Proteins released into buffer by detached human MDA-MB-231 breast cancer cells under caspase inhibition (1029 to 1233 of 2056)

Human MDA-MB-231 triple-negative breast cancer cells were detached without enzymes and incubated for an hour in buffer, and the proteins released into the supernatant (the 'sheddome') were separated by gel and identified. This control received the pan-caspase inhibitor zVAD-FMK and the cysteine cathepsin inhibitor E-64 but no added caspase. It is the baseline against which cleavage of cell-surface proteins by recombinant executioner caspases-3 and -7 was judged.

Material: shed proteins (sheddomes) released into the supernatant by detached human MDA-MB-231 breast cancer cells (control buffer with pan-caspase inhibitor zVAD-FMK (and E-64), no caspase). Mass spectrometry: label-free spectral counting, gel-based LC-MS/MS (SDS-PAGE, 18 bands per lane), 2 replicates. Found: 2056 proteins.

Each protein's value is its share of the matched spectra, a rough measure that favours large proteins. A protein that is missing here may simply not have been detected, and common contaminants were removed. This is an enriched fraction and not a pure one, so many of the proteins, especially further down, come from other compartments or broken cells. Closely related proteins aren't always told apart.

1029. GNL1 [P36915] | 0.019%
1030. PSMD10 [O75832] | 0.019%
1031. EIF2A [Q9BY44] | 0.019%
1032. PFDN2 [Q9UHV9] | 0.018%
1033. CST1 [P01037] | 0.018%
1034. EIF4A2 [Q14240] | 0.018%
1035. SLC4A1AP [Q9BWU0] | 0.018%
1036. IFI16 [Q16666] | 0.018%
1037. MCM5 [P33992] | 0.018%
1038. WDR6 [Q9NNW5] | 0.018%
1039. DHFR [P00374] | 0.018%
1040. BAG3 [O95817] | 0.018%
1041. UFC1 [Q9Y3C8] | 0.018%
1042. LRP1 [Q07954] | 0.018%
1043. OSTF1 [Q92882] | 0.018%
1044. ELAC2 [Q9BQ52] | 0.018%
1045. PPP1R14B [Q96C90] | 0.018%
1046. RPS20 [P60866] | 0.018%
1047. COMMD8 [Q9NX08] | 0.018%
1048. NUDT2 [P50583] | 0.018%
1049. GMFB [P60983] | 0.018%
1050. PSMD8 [P48556] | 0.018%
1051. S100A4 [P26447] | 0.018%
1052. THBS1 [P07996] | 0.018%
1053. NAA10 [P41227] | 0.018%
1054. ARHGAP17 [Q68EM7] | 0.018%
1055. GSTM1 [P09488] | 0.018%
1056. STK24 [Q9Y6E0] | 0.018%
1057. SH3BGRL [O75368] | 0.018%
1058. UCHL5 [Q9Y5K5] | 0.018%
1059. MAP2K1 [Q02750] | 0.018%
1060. KIF11 [P52732] | 0.018%
1061. EIF4E [P06730] | 0.018%
1062. RAC2 [P15153] | 0.018%
1063. NTMT1 [Q9BV86] | 0.018%
1064. DYNC1LI2 [O43237] | 0.018%
1065. COMMD2 [Q86X83] | 0.018%
1066. LZIC [Q8WZA0] | 0.018%
1067. MEMO1 [Q9Y316] | 0.018%
1068. EFHD2 [Q96C19] | 0.018%
1069. TMOD3 [Q9NYL9] | 0.018%
1070. CZIB [Q9NWV4] | 0.018%
1071. NAA20 [P61599] | 0.018%
1072. NOLC1 [Q14978] | 0.018%
1073. KPNA4 [O00629] | 0.018%
1074. UBE4B [O95155] | 0.018%
1075. DDX21 [Q9NR30] | 0.018%
1076. NT5E [P21589] | 0.018%
1077. VPS35L [Q7Z3J2] | 0.018%
1078. HNRNPUL1 [Q9BUJ2] | 0.018%
1079. SPC24 [Q8NBT2] | 0.018%
1080. VPS4B [O75351] | 0.018%
1081. AXL [P30530] | 0.018%
1082. TBC1D2 [Q9BYX2] | 0.018%
1083. ANP32A [P39687] | 0.018%
1084. PPP1R12A [O14974] | 0.018%
1085. RAPH1 [Q70E73] | 0.018%
1086. CFL2 [Q9Y281] | 0.018%
1087. SAMHD1 [Q9Y3Z3] | 0.018%
1088. OGFR [Q9NZT2] | 0.017%
1089. DNMBP [Q6XZF7] | 0.017%
1090. CAVIN2 [O95810] | 0.017%
1091. HNRNPH2 [P55795] | 0.017%
1092. IQGAP3 [Q86VI3] | 0.017%
1093. KLC2 [Q9H0B6] | 0.017%
1094. MTA2 [O94776] | 0.017%, found in 1 of 2
1095. KIF15 [Q9NS87] | 0.017%
1096. PDIA6 [Q15084] | 0.017%
1097. VASP [P50552] | 0.017%
1098. POLR2G [P62487] | 0.017%
1099. AAK1 [Q2M2I8] | 0.017%
1100. MDP1 [Q86V88] | 0.017%
1101. SERBP1 [Q8NC51] | 0.017%
1102. PSMB10 [P40306] | 0.017%
1103. NRP1 [O14786] | 0.017%
1104. RAB10 [P61026] | 0.017%
1105. UBE2A [P49459] | 0.017%
1106. UBXN1 [Q04323] | 0.017%
1107. TPRKB [Q9Y3C4] | 0.017%
1108. S100A10 [P60903] | 0.017%
1109. LAGE3 [Q14657] | 0.016%
1110. ST13/ST13P5/ST13P4 [P50502] | 0.016%
1111. IMPA1 [P29218] | 0.016%
1112. FH [P07954] | 0.016%
1113. GPX1 [P07203] | 0.016%
1114. DNAJA1 [P31689] | 0.016%
1115. RBBP9 [O75884] | 0.016%
1116. RBM8A [Q9Y5S9] | 0.016%
1117. TXNDC9 [O14530] | 0.016%
1118. WASHC4 [Q2M389] | 0.016%
1119. SAR1A [Q9NR31] | 0.016%
1120. CSNK2B [P67870] | 0.016%
1121. PUS7 [Q96PZ0] | 0.016%
1122. PPP1R8 [Q12972] | 0.016%
1123. EXOSC2 [Q13868] | 0.016%
1124. PKN2 [Q16513] | 0.016%
1125. TRAPPC5 [Q8IUR0] | 0.016%
1126. CARHSP1 [Q9Y2V2] | 0.016%
1127. TIAL1 [Q01085] | 0.016%
1128. IFIT3 [O14879] | 0.016%
1129. DCBLD2 [Q96PD2] | 0.016%
1130. MATR3 [P43243] | 0.016%
1131. CARM1 [Q86X55] | 0.016%
1132. UBE2C [O00762] | 0.016%
1133. NPM3 [O75607] | 0.016%
1134. FHOD1 [Q9Y613] | 0.016%
1135. RUVBL2 [Q9Y230] | 0.016%
1136. RPLP1 [P05386] | 0.016%
1137. SMC1A [Q14683] | 0.016%
1138. TOP2A [P11388] | 0.016%
1139. CDV3 [Q9UKY7] | 0.016%
1140. FADD [Q13158] | 0.016%
1141. USP10 [Q14694] | 0.016%
1142. KRT19 [P08727] | 0.016%
1143. ASPSCR1 [Q9BZE9] | 0.016%
1144. FBXL18 [Q96ME1] | 0.016%
1145. RPS27 [P42677] | 0.016%
1146. RAD23A [P54725] | 0.016%
1147. SRP68 [Q9UHB9] | 0.016%
1148. NUP188 [Q5SRE5] | 0.016%
1149. ARFGEF1 [Q9Y6D6] | 0.015%
1150. RAB34 [Q9BZG1] | 0.015%
1151. PRRC2C [Q9Y520] | 0.015%
1152. P4HB [P07237] | 0.015%
1153. ECE1 [P42892] | 0.015%
1154. CDA [P32320] | 0.015%
1155. CAV1 [Q03135] | 0.015%
1156. ITGA3 [P26006] | 0.015%
1157. EIF1AX/EIF1AY [P47813] | 0.015%
1158. CTH [P32929] | 0.015%
1159. ALDOC [P09972] | 0.015%
1160. ARMT1 [Q9H993] | 0.015%
1161. AASDHPPT [Q9NRN7] | 0.015%
1162. NUDT16 [Q96DE0] | 0.015%
1163. MOB1B [Q7L9L4] | 0.015%
1164. DEK [P35659] | 0.015%
1165. SNRPC [P09234] | 0.015%
1166. RSU1 [Q15404] | 0.015%
1167. NUMA1 [Q14980] | 0.015%
1168. PRPSAP1 [Q14558] | 0.015%
1169. UBE2E2 [Q96LR5] | 0.015%
1170. GALM [Q96C23] | 0.015%
1171. GINS2 [Q9Y248] | 0.015%
1172. PKN1 [Q16512] | 0.015%
1173. KRT18 [P05783] | 0.015%
1174. HPF1 [Q9NWY4] | 0.015%
1175. AP3S1 [Q92572] | 0.015%
1176. UBE2M [P61081] | 0.015%
1177. RFC5 [P40937] | 0.015%
1178. RPL19 [P84098] | 0.015%
1179. EIF2B2 [P49770] | 0.015%
1180. ARF6 [P62330] | 0.015%
1181. GLRX3 [O76003] | 0.015%
1182. NUDT21 [O43809] | 0.015%
1183. CTR9 [Q6PD62] | 0.015%
1184. DDX39A [O00148] | 0.015%
1185. SRSF3 [P84103] | 0.015%
1186. PCIF1 [Q9H4Z3] | 0.015%
1187. FKBP3 [Q00688] | 0.015%
1188. MDH2 [P40926] | 0.015%
1189. GSTZ1 [O43708] | 0.015%
1190. PDS5A [Q29RF7] | 0.015%
1191. TPM4 [P67936] | 0.015%
1192. PTRHD1 [Q6GMV3] | 0.015%
1193. GLRX [P35754] | 0.015%
1194. LGALS3 [P17931] | 0.015%
1195. ALAD [P13716] | 0.015%
1196. KPNA3 [O00505] | 0.015%
1197. GSTT2B/GSTT2 [P0CG30] | 0.015%
1198. LSM12 [Q3MHD2] | 0.015%
1199. FHIT [P49789] | 0.015%
1200. GTF2F2 [P13984] | 0.015%
1201. PPP1CC [P36873] | 0.015%
1202. TUBB3 [Q13509] | 0.015%
1203. GYS1 [P13807] | 0.015%
1204. SF3B4 [Q15427] | 0.015%
1205. PGM2L1 [Q6PCE3] | 0.015%
1206. PDCD10 [Q9BUL8] | 0.015%
1207. ARPC5L [Q9BPX5] | 0.015%
1208. DSG2 [Q14126] | 0.015%
1209. HDAC2 [Q92769] | 0.015%
1210. FAH [P16930] | 0.015%
1211. PANK4 [Q9NVE7] | 0.015%
1212. SNRPG/SNRPGP15 [P62308] | 0.015%
1213. ARHGEF10 [O15013] | 0.015%
1214. HGS [O14964] | 0.015%
1215. PSMD4 [P55036] | 0.015%
1216. SKIC8 [Q9GZS3] | 0.015%
1217. TBCA [O75347] | 0.015%
1218. UBR2 [Q8IWV8] | 0.015%
1219. ARMC6 [Q6NXE6] | 0.015%
1220. ELOB [Q15370] | 0.015%
1221. GSDMD [P57764] | 0.015%
1222. PPP2R5C [Q13362] | 0.015%
1223. DYNLL1 [P63167] | 0.015%
1224. GAMT [Q14353] | 0.015%
1225. WDR11 [Q9BZH6] | 0.015%
1226. BAG2 [O95816] | 0.015%
1227. SRP54 [P61011] | 0.015%
1228. ATXN2L [Q8WWM7] | 0.015%
1229. MEAK7 [Q6P9B6] | 0.015%
1230. IRGQ [Q8WZA9] | 0.015%
1231. SF3B2 [Q13435] | 0.015%
1232. SMU1 [Q2TAY7] | 0.015%
1233. ARHGEF2 [Q92974] | 0.015%